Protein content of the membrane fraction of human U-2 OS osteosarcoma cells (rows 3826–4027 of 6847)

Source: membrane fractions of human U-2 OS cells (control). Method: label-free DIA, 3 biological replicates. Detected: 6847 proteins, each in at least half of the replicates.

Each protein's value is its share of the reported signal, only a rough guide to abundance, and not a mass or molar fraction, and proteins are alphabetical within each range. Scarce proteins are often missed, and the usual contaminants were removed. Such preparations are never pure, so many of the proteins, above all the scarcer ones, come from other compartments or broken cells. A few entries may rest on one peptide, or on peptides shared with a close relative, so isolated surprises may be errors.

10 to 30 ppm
ACVR2A (Activin receptor type-2A)  usual location: cell membrane
ADIPOR1 (Adiponectin receptor protein 1)  usual location: cell membrane
AGO2 (Protein argonaute-2)  usual location: cytoplasm and p-body
AK6 (Adenylate kinase isoenzyme 6)  usual location: cytoplasm and nucleus
AKAP9 (A-kinase anchor protein 9)  usual location: Golgi and cytoplasm
ALKBH7 (Alpha-ketoglutarate-dependent dioxygenase alkB homolog 7, mitochondrial)  usual location: mitochondrion
AOC2 (Amine oxidase [copper-containing] 2)  usual location: cell membrane and cytoplasm
APOOL (MICOS complex subunit MIC27)  usual location: mitochondrion
ARL3 (ADP-ribosylation factor-like protein 3)  usual location: Golgi and cytoplasm
ASDURF (ASNSD1 upstream open reading frame protein)  usual location: cytoplasm
ASPHD2 (Aspartate beta-hydroxylase domain-containing protein 2)  usual location: membrane
ASS1 (Argininosuccinate synthase)  usual location: cytoplasm and cytosol
ATF6 (Cyclic AMP-dependent transcription factor ATF-6 alpha)  usual location: endoplasmic reticulum and Golgi
ATG3 (Ubiquitin-like-conjugating enzyme ATG3)  usual location: cytoplasm
ATP8A1 (Phospholipid-transporting ATPase IA)  usual location: cytoplasmic vesicle and secretory vesicle
ATRN (Attractin)  usual location: cell membrane and secreted
ATXN2L (Ataxin-2-like protein)  usual location: membrane and cytoplasm
BDH2 (Dehydrogenase/reductase SDR family member 6)  usual location: cytoplasm
BRD8 (Bromodomain-containing protein 8)  usual location: nucleus
CALHM5 (Calcium homeostasis modulator protein 5)  usual location: membrane
CBLB (E3 ubiquitin-protein ligase CBL-B)  usual location: cytoplasm
CCDC141 (Coiled-coil domain-containing protein 141)  usual location: cytoplasm and cytoskeleton
CCNA2 (Cyclin-A2)  usual location: nucleus and cytoplasm
CCNB1 (G2/mitotic-specific cyclin-B1)  usual location: cytoplasm and nucleus
CDC27 (Cell division cycle protein 27 homolog)  usual location: nucleus and cytoplasm
CDK5 (Cyclin-dependent kinase 5)  usual location: cytoplasm and nucleus
CDKN2AIPNL (CDKN2AIP N-terminal-like protein)
CFL2 (Cofilin-2)  usual location: nucleus and cytoplasm
CGN (Cingulin)  usual location: cell junction and tight junction
CLIC2 (Chloride intracellular channel protein 2)  usual location: cytoplasm and membrane
COMMD3 (COMM domain-containing protein 3)  usual location: cytoplasm and nucleus
COMMD6 (COMM domain-containing protein 6)  usual location: nucleus and cytoplasm
COMMD9 (COMM domain-containing protein 9)  usual location: nucleus and cytoplasmic vesicle
COPZ1 (Coatomer subunit zeta-1)  usual location: cytoplasm and Golgi
CORO2A (Coronin-2A)
COX16 (Cytochrome c oxidase assembly protein COX16 homolog, mitochondrial)  usual location: mitochondrion
CRABP2 (Cellular retinoic acid-binding protein 2)  usual location: cytoplasm and endoplasmic reticulum
CSGALNACT2 (Chondroitin sulfate N-acetylgalactosaminyltransferase 2)  usual location: Golgi
CSNK1A1 (Casein kinase I isoform alpha)  usual location: cytoplasm and cytoskeleton
CTR9 (RNA polymerase-associated protein CTR9 homolog)  usual location: nucleus
CUL4B (Cullin-4B)  usual location: cytoplasm and nucleus
DBR1 (Lariat debranching enzyme)  usual location: nucleus
DCUN1D3 (DCN1-like protein 3)  usual location: cell membrane and cytoplasm
DGAT1 (Diacylglycerol O-acyltransferase 1)  usual location: endoplasmic reticulum
DUSP3 (Dual specificity protein phosphatase 3)  usual location: nucleus and cytoplasm
ECT2 (Protein ECT2)  usual location: nucleus and cytoplasm
EIF2B3 (Translation initiation factor eIF2B subunit gamma)  usual location: cytoplasm and cytosol
EIF4A2 (Eukaryotic initiation factor 4A-II)
ELFN1 (Protein ELFN1)  usual location: membrane and cell projection
EML4 (Echinoderm microtubule-associated protein-like 4)  usual location: cytoplasm and cytoskeleton
ENPP1 (Ectonucleotide pyrophosphatase/phosphodiesterase family member 1)  usual location: cell membrane and basolateral cell membrane
ERI3 (ERI1 exoribonuclease 3)
ERVK3-1 (Endogenous retrovirus group K3 member 1)
ESD (S-formylglutathione hydrolase)  usual location: cytoplasm and cytoplasmic vesicle
FAM200C (Protein FAM200C)
FOLR1 (Folate receptor alpha)  usual location: cell membrane and apical cell membrane
FTH1 (Ferritin heavy chain)  usual location: cytoplasm and lysosome
FUT8 (Alpha-(1,6)-fucosyltransferase)  usual location: Golgi
FZD6 (Frizzled-6)  usual location: membrane and cell membrane
GALNT1 (Polypeptide N-acetylgalactosaminyltransferase 1)  usual location: Golgi and secreted
GALNT16 (Polypeptide N-acetylgalactosaminyltransferase 16)  usual location: Golgi
GPAM (Glycerol-3-phosphate acyltransferase 1, mitochondrial)  usual location: mitochondrion
GSS (Glutathione synthetase)
GSTT1 (Glutathione S-transferase theta-1)  usual location: cytoplasm
GTF3C3 (General transcription factor 3C polypeptide 3)  usual location: nucleus
HDGFL2 (Hepatoma-derived growth factor-related protein 2)  usual location: nucleus and cytoplasm
HGS (Hepatocyte growth factor-regulated tyrosine kinase substrate)  usual location: cytoplasm and early endosome membrane
HMCES (Abasic site processing protein HMCES)  usual location: chromosome
HTT (Huntingtin)  usual location: cytoplasm and nucleus
HUWE1 (E3 ubiquitin-protein ligase HUWE1)  usual location: cytoplasm and nucleus
IFI16 (Gamma-interferon-inducible protein 16)  usual location: nucleus and cytoplasm
IL10RB (Interleukin-10 receptor subunit beta)  usual location: membrane
INF2 (Inverted formin-2)  usual location: cytoplasm and perinuclear region
ITCH (E3 ubiquitin-protein ligase Itchy homolog)  usual location: cell membrane and cytoplasm
ITPRIP (Inositol 1,4,5-trisphosphate receptor-interacting protein)  usual location: cell membrane and nucleus
KCTD4 (BTB/POZ domain-containing protein KCTD4)
KMT2B (Histone-lysine N-methyltransferase 2B)  usual location: nucleus
L3MBTL3 (Lethal(3)malignant brain tumor-like protein 3)  usual location: nucleus
LIG3 (DNA ligase 3)  usual location: mitochondrion and nucleus
LOXL1 (Lysyl oxidase homolog 1)  usual location: secreted and extracellular space
LRRC8C (Volume-regulated anion channel subunit LRRC8C)  usual location: cell membrane and endoplasmic reticulum
MAFK (Transcription factor MafK)  usual location: nucleus
MAGEA10 (Melanoma-associated antigen 10)  usual location: nucleus
MAGED1 (Melanoma-associated antigen D1)  usual location: cytoplasm and cell membrane
MALSU1 (Mitochondrial assembly of ribosomal large subunit protein 1)  usual location: mitochondrion
MAN2B2 (Epididymis-specific alpha-mannosidase)  usual location: secreted
MAP2K3 (Dual specificity mitogen-activated protein kinase kinase 3)
MCUR1 (Mitochondrial calcium uniporter regulator 1)  usual location: mitochondrion
MED27 (Mediator of RNA polymerase II transcription subunit 27)  usual location: nucleus
METTL3 (N(6)-adenosine-methyltransferase catalytic subunit METTL3)  usual location: nucleus and cytoplasm
MIS18A (Protein Mis18-alpha)  usual location: nucleus and chromosome
MMAA (Methylmalonic aciduria type A protein, mitochondrial)  usual location: mitochondrion and cytoplasm
MORF4L1 (Mortality factor 4-like protein 1)  usual location: nucleus
MPRIP (Myosin phosphatase Rho-interacting protein)  usual location: cytoplasm and cytoskeleton
MTG1 (Mitochondrial ribosome-associated GTPase 1)  usual location: mitochondrion
MTMR1 (Phosphatidylinositol-3-phosphate phosphatase MTMR1)  usual location: cell membrane and cytoplasm
MTNAP1 (Mitochondrial nucleoid-associated protein 1)  usual location: mitochondrion
NCBP2 (Nuclear cap-binding protein subunit 2)  usual location: nucleus and cytoplasm
NDUFB7 (NADH dehydrogenase [ubiquinone] 1 beta subcomplex subunit 7)  usual location: mitochondrion
NEDD1 (Protein NEDD1)  usual location: cytoplasm and cytoskeleton
NEO1 (Neogenin)  usual location: cell membrane
NGLY1 (Peptide-N(4)-(N-acetyl-beta-glucosaminyl)asparagine amidase)  usual location: cytoplasm
NIPA1 (Magnesium transporter NIPA1)  usual location: cell membrane and early endosome
NMD3 (60S ribosomal export protein NMD3)  usual location: cytoplasm and nucleus
NOB1 (RNA-binding protein NOB1)  usual location: nucleus
NR2C2 (Nuclear receptor subfamily 2 group C member 2)  usual location: nucleus
ORMDL3 (ORM1-like protein 3)  usual location: endoplasmic reticulum
OTOGL (Otogelin-like protein)  usual location: secreted
P4HTM (Transmembrane prolyl 4-hydroxylase)  usual location: endoplasmic reticulum
PAOX (Peroxisomal N(1)-acetyl-spermine/spermidine oxidase)  usual location: peroxisome and cytoplasm
PAXBP1 (PAX3- and PAX7-binding protein 1)  usual location: nucleus
PCBP4 (Poly(rC)-binding protein 4)  usual location: cytoplasm
PDLIM5 (PDZ and LIM domain protein 5)  usual location: postsynaptic density and presynapse
PET100 (Protein PET100 homolog, mitochondrial)  usual location: membrane and mitochondrion
PGM2 (Phosphopentomutase)  usual location: cytoplasm and cytosol
PHLDB1 (Pleckstrin homology-like domain family B member 1)
PNPLA4 (Patatin-like phospholipase domain-containing protein 4)  usual location: mitochondrion
POLR2B (DNA-directed RNA polymerase II subunit RPB2)  usual location: nucleus
POLR2L (DNA-directed RNA polymerases I, II, and III subunit RPABC5)  usual location: nucleus and nucleolus
PPHLN1 (Periphilin-1)  usual location: nucleus and cytoplasm
PPP1R7 (Protein phosphatase 1 regulatory subunit 7)  usual location: nucleus
PPP2R5C (Serine/threonine-protein phosphatase 2A 56 kDa regulatory subunit gamma isoform)  usual location: nucleus and chromosome
PTPA (Serine/threonine-protein phosphatase 2A activator)  usual location: cytoplasm and nucleus
PTPN9 (Tyrosine-protein phosphatase non-receptor type 9)  usual location: cytoplasm
PTPRM (Receptor-type tyrosine-protein phosphatase mu)  usual location: cell membrane
PTRHD1 (Putative peptidyl-tRNA hydrolase PTRHD1)
RAB3GAP2 (Rab3 GTPase-activating protein non-catalytic subunit)  usual location: cytoplasm and endoplasmic reticulum
RAB6B (Ras-related protein Rab-6B)  usual location: Golgi and endoplasmic reticulum
RAB6C (Ras-related protein Rab-6C)  usual location: nucleus and cytoplasm
RBM15B (Putative RNA-binding protein 15B)  usual location: nucleus and nucleoplasm
RFTN1 (Raftlin)  usual location: cell membrane and cytoplasm
RFTN2 (Raftlin-2)  usual location: cell membrane
RGSL1 (Regulator of G-protein signaling protein-like)  usual location: membrane
RHOQ (Rho-related GTP-binding protein RhoQ)  usual location: cytoplasm and cell membrane
RMDN2 (Regulator of microtubule dynamics protein 2)  usual location: membrane and cytoplasm
RPIA (Ribose-5-phosphate isomerase)
RPL22L1 (Ribosomal protein eL22-like)
RRP36 (Ribosomal RNA processing protein 36 homolog)  usual location: nucleus and nucleolus
RRP8 (Ribosomal RNA-processing protein 8)  usual location: nucleus and nucleolus
RSBN1L (Lysine-specific demethylase RSBN1L)  usual location: nucleus
RTN4RL2 (Reticulon-4 receptor-like 2)  usual location: cell membrane and membrane raft
SAMD8 (Sphingomyelin synthase-related protein 1)  usual location: endoplasmic reticulum
SBDS (Ribosome maturation protein SBDS)  usual location: cytoplasm and nucleus
SDHAF3 (Succinate dehydrogenase assembly factor 3, mitochondrial)  usual location: mitochondrion
SEPTIN5 (Septin-5)  usual location: cytoplasm and cytoskeleton
SFT2D2 (Vesicle transport protein SFT2B)  usual location: membrane
SGTA (Small glutamine-rich tetratricopeptide repeat-containing protein alpha)  usual location: cytoplasm and nucleus
SH3GLB2 (Endophilin-B2)  usual location: cytoplasm
SLC16A7 (Monocarboxylate transporter 2)  usual location: cell membrane and basolateral cell membrane
SLC26A2 (Sulfate transporter)  usual location: cell membrane and apical cell membrane
SLC35C1 (GDP-fucose transporter 1)  usual location: Golgi
SLC35E1 (Solute carrier family 35 member E1)  usual location: membrane
SLC35F6 (Solute carrier family 35 member F6)  usual location: mitochondrion and lysosome
SLC38A1 (Sodium-coupled neutral amino acid symporter 1)  usual location: cell membrane
SLC44A2 (Choline transporter-like protein 2)  usual location: cell membrane and mitochondrion
SLC48A1 (Heme transporter HRG1)  usual location: endosome membrane and lysosome
SLC5A3 (Sodium/myo-inositol cotransporter)  usual location: apical cell membrane and basolateral cell membrane
SMARCC2 (SWI/SNF complex subunit SMARCC2)  usual location: nucleus
SMTN (Smoothelin)  usual location: cytoplasm and cytoskeleton
SNF8 (Vacuolar-sorting protein SNF8)  usual location: cytoplasm and endosome membrane
SPART (Spartin)  usual location: cytoplasm and midbody
SRM (Spermidine synthase)
STAG1 (Cohesin subunit SA-1)  usual location: nucleus and chromosome
STAMBPL1 (AMSH-like protease)
STOML3 (Stomatin-like protein 3)  usual location: cell membrane
STPG3 (Protein STPG3)
SUZ12 (Polycomb protein SUZ12)  usual location: nucleus
SV2A (Synaptic vesicle glycoprotein 2A)  usual location: presynapse and cytoplasmic vesicle
SYNE1 (Nesprin-1)  usual location: nucleus and cytoplasm
TAF4 (Transcription initiation factor TFIID subunit 4)  usual location: nucleus
TAMM41 (Phosphatidate cytidylyltransferase, mitochondrial)  usual location: mitochondrion
TAOK1 (Serine/threonine-protein kinase TAO1)  usual location: cytoplasm
TBK1 (Serine/threonine-protein kinase TBK1)  usual location: cytoplasm
TIMM21 (Mitochondrial import inner membrane translocase subunit Tim21)  usual location: mitochondrion
TIMM29 (Mitochondrial import inner membrane translocase subunit Tim29)  usual location: mitochondrion
TLCD3A (TLC domain-containing protein 3A)  usual location: cell membrane
TMA16 (Translation machinery-associated protein 16)  usual location: nucleus
TMEM259 (Membralin)  usual location: endoplasmic reticulum
TMEM267 (Transmembrane protein 267)  usual location: membrane
TMEM59 (Transmembrane protein 59)  usual location: late endosome membrane and lysosome
TMF1 (TATA element modulatory factor)  usual location: cytoplasm and nucleus
TOP2A (DNA topoisomerase 2-alpha)  usual location: cytoplasm and nucleus
TRAPPC4 (Trafficking protein particle complex subunit 4)  usual location: postsynaptic cell membrane and Golgi
TRIM10 (Tripartite motif-containing protein 10)  usual location: cytoplasm
TTC1 (Tetratricopeptide repeat protein 1)
TUSC2 (Tumor suppressor candidate 2)
TXNDC16 (Thioredoxin domain-containing protein 16)  usual location: secreted and endoplasmic reticulum
UBAC2 (Ubiquitin-associated domain-containing protein 2)  usual location: endoplasmic reticulum
USP19 (Ubiquitin carboxyl-terminal hydrolase 19)  usual location: endoplasmic reticulum
VANGL1 (Vang-like protein 1)  usual location: cell membrane
VEZT (Vezatin)  usual location: cell membrane and cell projection
VPS33B (Vacuolar protein sorting-associated protein 33B)  usual location: late endosome membrane and lysosome
VPS35L (VPS35 endosomal protein-sorting factor-like)  usual location: membrane and endosome
WASHC2A (WASH complex subunit 2A)  usual location: early endosome membrane and cell membrane
WDR11 (WD repeat-containing protein 11)  usual location: cytoplasm and cytoskeleton
WFDC3 (WAP four-disulfide core domain protein 3)  usual location: secreted
WIPI2 (WD repeat domain phosphoinositide-interacting protein 2)  usual location: preautophagosomal structure membrane
XPR1 (Solute carrier family 53 member 1)  usual location: cell membrane
ZBTB38 (Zinc finger and BTB domain-containing protein 38)  usual location: nucleus and chromosome
ZC3H4 (Zinc finger CCCH domain-containing protein 4)  usual location: chromosome
ZNF622 (Cytoplasmic 60S subunit biogenesis factor ZNF622)  usual location: cytoplasm and nucleus
ZNF623 (Zinc finger protein 623)  usual location: nucleus